## Homo sapiens TAB3 – TGF-beta-activated kinase 1 and MAP3K7-binding protein 3

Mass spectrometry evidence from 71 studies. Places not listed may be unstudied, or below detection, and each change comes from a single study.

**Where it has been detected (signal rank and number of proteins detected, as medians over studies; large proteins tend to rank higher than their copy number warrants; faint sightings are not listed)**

- motor cortex | no. 1400 of 3000 (1 study)
- SK-OV-3 cells | no. 2300 of 4800 (1 study)
- gingival fibroblasts (Homo sapiens with Human alphaherpesvirus 1) | no. 3000 of 5200 (1 study)
- A375R cells | no. 3600 of 5600 (1 study)
- cortical organoids | no. 3900 of 6100 (1 study)
- Huh7 cells | no. 5000 of 9800 (3 studies, 3700 to 5300)
- H460 cells | no. 4200 of 6500 (1 study)
- Hs 578T cells | no. 3800 of 5500 (1 study)
- A375 cells | no. 4400 of 6900 (2 studies, 3300 to 5600)
- GAMG cells | no. 4600 of 7400 (1 study)
- NCI-H1568 cells | no. 4600 of 7200 (1 study)
- KBM-7 cells | no. 5000 of 7500 (1 study)
- SW1463 cells | no. 5400 of 8600 (1 study)
- prefrontal cortex | no. 5500 of 8500 (1 study)
- HepG2 cells | no. 5500 of 8200 (3 studies, 4500 to 5700)
- JJN-3 cells | no. 5700 of 8400 (1 study)
- HEK293 cells | no. 6200 of 10000 (2 studies, 5000 to 7400)
- BT-20 cells | no. 5600 of 8100 (1 study)
- colorectal tumor | no. 6300 of 10000 (1 study)
- iPSC-derived macrophages | no. 6100 of 9100 (1 study)
- SH-SY5Y cells | no. 6300 of 9400 (1 study)
- SK-MEL-28 cells | no. 6900 of 11000 (1 study)
- prostate cancer cells | no. 6600 of 9600 (1 study)

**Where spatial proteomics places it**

- cytosol, including cytoskeleton | HCC827 cells, NCI-H322 cells
- cytosol | HEK293 cells, SGBS adipocytes

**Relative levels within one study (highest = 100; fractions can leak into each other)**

- haematopoietic and lymphoid cancer cell lines 100, skin cancer cell lines 74, breast cancer cell lines 72, pleura cancer cell lines 71, down to biliary tract cancer cell lines 30
- HCC1954 cells 100, HCC1569 cells 90, SK-BR-3 cells 78, BT-549 cells 66, down to HCC1187 cells 50
- SUM149PT cells 100, BT-20 cells 96, HCC1419 cells 71, HCC1143 cells 70, down to CAL-51 cells 42
- MDA-MB-468 cells 100, HCC1937 cells 71, MDA-MB-231 cells 68, HCC2157 cells 65, down to HCC1599 cells 46

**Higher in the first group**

- human Calu-3 cells | SARS-CoV-2 infection (24 h) vs mock | 1.3x (n=3)
- 10-week cortical organoids differentiated from human induced pluripotent stem cells vs human induced pluripotent stem cells (UCLiOO017-A-1 line) | cortical organoids (IDMA medium) vs undifferentiated iPSCs | quantified only in IDMA organoid (n=3)
- cultured human cells | FBL knockdown vs scrambled control, 96 h | 1.3x (n=3)
- embryoid bodies differentiated from human HS980 embryonic stem cells vs human HS980 embryonic stem cells | embryoid body differentiation vs undifferentiated stem cells | 1.6x (n=3)
- FACS-sorted erythroid cells from in vitro differentiation of human CD34+ hematopoietic stem and progenitor cells | orthochromatic stage vs polychromatophilic stage | 2.6x (n=4)
- patient-derived GNS166 glioma stem cells cultured as adherent neural stem cell cultures | 5 µM FRB56 vs untreated | 1.6x (n=4)
- human HEK cells with inducible His-tagged SPG7 | doxycycline-induced SPG7 E409Q vs uninduced (DMSO) | 1.7x (n=5)
- human hiPSC-derived Ngn2-induced neurons vs human hiPSCs | Ngn2-induced neurons (18 days) vs hiPSCs | 8x (n=2)
- human iPSC-derived cells carrying doxycycline-inducible NGN2, cultured feeder-free | day 7 of neuronal induction vs undifferentiated iPSCs | 3.6x (n=3)
- human iPSC-derived cells carrying doxycycline-inducible NGN2, cultured feeder-free | day 14 of neuronal induction vs undifferentiated iPSCs | 3.2x (n=3)
- human induced pluripotent stem cells differentiated into keratinocytes in culture | day 17 of differentiation vs day 0 | 3.5x (n=5)
- human KOLF2.1J iPSCs differentiated into neurons in culture | day 7 of neuronal differentiation vs undifferentiated iPSCs | 2.3x (n=5)
- human KOLF2.1J iPSCs differentiated into neurons in culture | day 10 of neuronal differentiation vs undifferentiated iPSCs | 3.6x (n=5)
- human KOLF2.1J iPSCs differentiated into neurons in culture | day 14 of neuronal differentiation vs undifferentiated iPSCs | 3.3x (n=5)
- human KOLF2.1J iPSCs differentiated into neurons in culture | day 21 of neuronal differentiation vs undifferentiated iPSCs | 4.5x (n=5)
- human KOLF2.1J iPSCs differentiated into neurons in culture | day 28 of neuronal differentiation vs undifferentiated iPSCs | 4.8x (n=5)
- human JMSU1 bladder cancer cells | erdafitinib-resistant vs parental | 1.7x (n=3)
- human MCF7 breast cancer cells | STARD7 shRNA knockdown vs control shRNA | 2.1x (n=3)
- human MDA-MB-231 breast cancer cells | palbociclib (7 days) vs DMSO, in serum-containing medium | 1.6x (n=2)
- human MDA-MB-231 breast cancer cells | palbociclib (7 days) vs DMSO, serum-free medium for the last 24 h | 1.6x (n=3)
- human RC-K8 lymphoma cell clones | ZNF217 knockout vs wild type | 1.3x (n=4)
- in vitro differentiated human SGBS adipocytes | rosiglitazone vs DMSO (8 days) | 1.7x (n=3)
- human SH-SY5Y neuroblastoma cells | differentiation for 10 days vs undifferentiated, wild type | 1.9x (n=3)
- human SKOV3-IP1 ovarian cancer cells | 500 nM decitabine vs untreated | quantified only in decitabine (n=3)

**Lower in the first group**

- human fibroblast cells | Sendai virus (4 h) vs uninfected | 1.7x (n=2)
- human gingival fibroblasts cultured in vitro | HSV-1 infection 48 h vs 0 h | 1.7x (n=3)
- human gingival fibroblasts cultured in vitro | HSV-1 infection 72 h vs 0 h | 1.5x (n=3)
- human HEK293T cells | NDUFB10 knockout vs wild type | quantified only in wild type (n=3)
- total lysate of human IMR90 lung fibroblasts | replicative senescent vs proliferative | 3.1x (n=4)
- human induced pluripotent stem cells differentiated into keratinocytes in culture | passage 0 vs day 17 of differentiation | 2.4x (n=5)
- human iPSC-derived (KOLF2.1J) neurons differentiated for 21 days | HSV-1 (MOI 1, 5 days) vs mock infection | 1.9x (n=3)
- human MCF7 breast cancer cells | long-term estrogen-deprived (LTED) vs parental, both serum-starved and unstimulated | 2.5x (n=3)
- human MCF7 breast cancer cells | tamoxifen-resistant (TAMR) vs parental, both serum-starved and unstimulated | 1.6x (n=3)

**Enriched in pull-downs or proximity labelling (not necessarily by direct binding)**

- anti-FLAG pull-downs from human CHLA-06 atypical teratoid rhabdoid tumor cells | 3xFLAG-AMBRA1 pull-down vs 3xFLAG alone, both with pevonedistat | 2x (n=5)
- co-immunoprecipitates from transfected human cells | IL-23alpha co-IP vs empty vector, both UV-irradiated | 2.2x (n=3)
- streptavidin pull-downs of miniTurbo proximity labelling in human Flp-In T-REx 293 cells | RIPK2-miniTurbo pull-down vs GFP-miniTurbo, both DMSO | 5.9x (n=3)
- streptavidin pull-downs of biotinylated proteins from human HEK293 DPP9 knockout Flp-In T-REx cells | HA-miniTurboID-DPP9 S730A pull-down vs cells without bait, both with thapsigargin | quantified only in mTB-DPP9 S730A bait (n=2)
- anti-FLAG pull-downs from human HEK293T cells co-expressing FICD and PLD3 | FICD-FLAG pull-down vs untagged FICD control | 2.1x (n=3)
- streptavidin BioID pull-downs from human LX-2 hepatic stellate cells | BirA-YAP pull-down vs BirA empty | quantified only in BirA-YAP (n=3)
- streptavidin BioID pull-downs from human LX-2 hepatic stellate cells | BirA-TAZ pull-down vs BirA empty | quantified only in BirA-TAZ (n=3)
- streptavidin pull-downs of newly synthesized extracellular matrix proteins from human NCI-H358 lung carcinoma cells grown in decellularized rat lung scaffolds | Ac4GalNAz-labelled pull-down vs vehicle (DMSO) pull-down | quantified only in scaffold Ac4GalNAz (n=3)
- streptavidin pull-downs of newly synthesized extracellular matrix proteins from human NCI-H358 lung carcinoma cell tumoroids | Ac4GalNAz-labelled pull-down vs vehicle (DMSO) pull-down | quantified only in tumoroid Ac4GalNAz (n=4)

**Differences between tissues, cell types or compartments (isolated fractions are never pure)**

- Homo sapiens CD4+ T cells | nucleus vs cytosol, resting cells | 2.3x lower (n=3)
- Homo sapiens CD4+ T cells | membrane/organelle fraction vs cytosol, resting cells | 2.2x lower (n=3)

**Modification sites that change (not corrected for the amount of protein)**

- S383 phosphorylation (Q8N5C8): human retinal pigment epithelial cells | okadaic acid vs untreated | 1.3x lower (n=3)
- S385 phosphorylation (Q8N5C8): human cardiac myocytes (HCM) in culture | 10% serum (10 min) vs untreated | 3.1x lower (n=4)
- S385 phosphorylation (Q8N5C8): human coronary artery endothelial cells in culture | VEGFA (15 min) vs untreated | 2.5x lower (n=4)
- S385 phosphorylation (Q8N5C8): human DLD-1 cells | 10% serum (10 min) vs untreated | 1.8x lower (n=4)
- S385 phosphorylation (Q8N5C8): human HaCaT cells | 10% serum (10 min) vs untreated | 1.6x lower (n=4)
- S385 phosphorylation (Q8N5C8): human ML-1 cells | 10% serum (10 min) vs untreated | 3x lower (n=4)
- S385 phosphorylation (Q8N5C8): human SW837 colorectal cancer cells | MRTX1257 (72 h) vs DMSO | 1.4x higher (n=4)
- S385 phosphorylation (Q8N5C8): human U251 glioblastoma cells | 10 µM ALGERNON (72 h) vs untreated | 2.3x lower (n=4)
- S409 phosphorylation (Q8N5C8): human HaCaT cells | 10% serum (10 min) vs untreated | 4.7x lower (n=4)
- S492 phosphorylation (Q8N5C8): human cardiac myocytes (HCM) in culture | 10% serum (10 min) vs untreated | 2.4x higher (n=4)
- S492 phosphorylation (Q8N5C8): FACS-sorted erythroid cells from in vitro differentiation of human CD34+ hematopoietic stem and progenitor cells | orthochromatic stage vs polychromatophilic stage | 3.6x higher (n=4)
- S5 phosphorylation (Q8N5C8): FACS-sorted erythroid cells from in vitro differentiation of human CD34+ hematopoietic stem and progenitor cells | orthochromatic stage vs polychromatophilic stage | 4x higher (n=4)
- S506 phosphorylation (Q8N5C8): washed blood platelets from healthy adult volunteers | CRP-XL (10 µg/ml, 5 min) vs resting | 1.6x higher (n=5)
- S506 phosphorylation (Q8N5C8): human cardiac myocytes (HCM) in culture | 10% serum (10 min) vs untreated | 2.2x higher (n=4)
- S506 phosphorylation (Q8N5C8): human HaCaT cells | 10% serum (10 min) vs untreated | 2.9x higher (n=4)
- S506 phosphorylation (Q8N5C8): human HCT116 cells | Salmonella infection (30 min) vs uninfected | 2.7x higher (n=3)
- S506 phosphorylation (Q8N5C8): human HCT116 cells | Salmonella infection (2 h) vs uninfected | 2.4x higher (n=3)
- S506 phosphorylation (Q8N5C8): human skin-derived mast cells cultured from skin | SCF (8 min) vs untreated | quantified only in SCF 8 min (n=3)
- S645 phosphorylation (Q8N5C8): human D425 medulloblastoma cells | bFGF (50 ng/ml, 5 min) vs PBS, both with DMSO pretreatment | 2.2x higher (n=3)
- S645 phosphorylation (Q8N5C8): human D425 medulloblastoma cells | bFGF (50 ng/ml, 5 min) vs PBS, both with Prostetin pretreatment | 1.9x higher (n=3)
- S672 phosphorylation (Q8N5C8): human SW837 colorectal cancer cells | MRTX1257 (24 h) vs DMSO | 1.6x higher (n=4)